Brix1 – Ribosome biogenesis protein BRX1 homolog, Rattus norvegicus

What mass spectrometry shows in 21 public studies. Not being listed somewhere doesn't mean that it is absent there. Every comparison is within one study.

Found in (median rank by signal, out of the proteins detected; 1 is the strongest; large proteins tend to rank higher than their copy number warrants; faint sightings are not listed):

INS-1 832/13 cells [#860 of 3200 (1 study)]
INS-1 cells [#1400 of 5000 (1 study)]
RCS cells [#1100 of 3400 (1 study)]
bone marrow mesenchymal stromal cells [#2100 of 7300 (1 study)]
oligodendrocyte precursor cells [#1700 of 3400 (1 study)]
astrocytes [#2100 of 3700 (1 study)]
R28 cells [#2300 of 4200 (1 study)]
NR8383 cells [#2800 of 6000 (1 study)]
INS-1E cells [#3700 of 10000 (1 study)]
atrial cardiomyocytes [#2800 of 4400 (1 study)]
thymus [#2600 of 3800 (1 study)]
heart primordium [#3800 of 7200 (1 study)]
neurointermediate lobe of pituitary [#3900 of 7300 (2 studies, 3800 to 4000)]
cardiomyocytes [#3500 of 5500 (1 study)]
glomerulus [#4300 of 6200 (1 study)]
heart [#4500 of 6700 (1 study)]
frontal cortex [#4500 of 6700 (1 study)]
primitive heart tube [#4800 of 7100 (1 study)]

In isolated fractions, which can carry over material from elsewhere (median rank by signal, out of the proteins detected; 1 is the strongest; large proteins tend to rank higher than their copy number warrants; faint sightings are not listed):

INS-1E cells, nucleus [#900 of 9300 (1 study)]
L6 myoblasts, membranes [#1300 of 6200 (1 study)]

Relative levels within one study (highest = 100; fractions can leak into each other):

fractions of INS-1E cells: nucleus 100, whole 10, membranes 10, cytoplasm 1

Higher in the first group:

Tbx18 transduction vs GFP transduction [neonatal rat ventricular myocytes in culture]: 1.6-fold (n=5)
3D spheroid culture vs 2D monolayer culture [primary cells from DMBA-induced mammary tumours of female Wistar rats, expanded in culture]: 2.5-fold (n=5)

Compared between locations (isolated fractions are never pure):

cytoplasm vs total lysate [Rattus norvegicus INS-1E cells]: 13-fold lower (n=3)
nucleus vs total lysate [Rattus norvegicus INS-1E cells]: 9.4-fold higher (n=3)